GstT4 – GH16740p in Drosophila melanogaster

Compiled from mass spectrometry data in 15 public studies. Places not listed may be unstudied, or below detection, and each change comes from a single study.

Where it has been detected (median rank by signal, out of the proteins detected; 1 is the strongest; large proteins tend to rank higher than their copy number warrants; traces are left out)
  S2R+ cells: #240 of 4200 (1 study)
  midgut: #240 of 1400 (3 studies, 240 to 580)
  whole body: #920 of 4300 (2 studies, 830 to 1000)
  S2 cells: #540 of 1400 (1 study)
  S2 cells (Drosophila melanogaster with Cricket paralysis virus): #550 of 1400 (1 study)
  trachea: #450 of 700 (1 study)
  prepupa: #1400 of 6900 (1 study)
  larva: #1300 of 5100 (2 studies, 780 to 1900)
  flight muscle: #1300 of 2200 (1 study)
  head: #2000 of 5300 (3 studies, 1400 to 2600)
  testis: #2700 of 5700 (1 study)

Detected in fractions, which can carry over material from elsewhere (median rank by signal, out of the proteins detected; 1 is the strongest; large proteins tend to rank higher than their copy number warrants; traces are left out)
  L2-4 cells, soluble nuclear extract: #220 of 3800 (1 study)
  L2-4 cells, chromatin: #300 of 3400 (1 study)
  L2-4 cells, final pellet: #540 of 3300 (1 study)
  L2-4 cells, membranes: #620 of 3900 (1 study)
  S2 cells, lipid droplets: #800 of 4100 (1 study)

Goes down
  0 h RPF vs -4 h RPF [midguts of w1118 Drosophila melanogaster animals]: 2.9x (n=4)
  +2 h RPF vs 0 h RPF [midguts of w1118 Drosophila melanogaster animals]: 1.8x (n=4)